# High-grade serous versus endometrioid ovarian carcinoma tissue proteome in humans

Freshly frozen tumour tissue from patients with high-grade serous or endometrioid ovarian carcinoma was analysed by label-free proteomics to find proteins that distinguish the two histotypes. These cancers differ in their genetic predisposition, outcome and best treatment, so reliable markers help accurate diagnosis.

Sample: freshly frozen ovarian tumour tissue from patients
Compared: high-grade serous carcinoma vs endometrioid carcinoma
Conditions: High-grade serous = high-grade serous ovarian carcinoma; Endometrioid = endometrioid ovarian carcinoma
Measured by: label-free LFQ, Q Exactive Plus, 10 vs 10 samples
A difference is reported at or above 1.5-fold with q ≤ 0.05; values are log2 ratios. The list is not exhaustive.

Of 6542 proteins tested, 1 was higher and 7 lower in “High-grade serous” than in “Endometrioid”.

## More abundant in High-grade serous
gene	protein id	description	log2 fold change
P4HA2	O15460	Prolyl 4-hydroxylase subunit alpha-2	+2.3

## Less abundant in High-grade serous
symbol	accession	protein	log2 fold change
SLC26A2	P50443	Sulfate transporter	-5.4
ASRGL1	Q7L266	Isoaspartyl peptidase/L-asparaginase	-3.8
PLCB4	Q15147	1-phosphatidylinositol 4,5-bisphosphate phosphodiesterase beta-4	-3.3
PPM1H	Q9ULR3	Protein phosphatase 1H	-3.0
SLC11A2	P49281	Natural resistance-associated macrophage protein 2	-2.1
PDZD8	Q8NEN9	PDZ domain-containing protein 8	-1.9
CNPY2	Q9Y2B0	Protein canopy homolog 2	-0.7

Few proteins pass the strict significance test. ASRGL1, an established marker of endometrioid differentiation, and the sulfate transporter SLC26A2 are much lower in high-grade serous tumours, while the collagen-modifying enzyme P4HA2 is higher.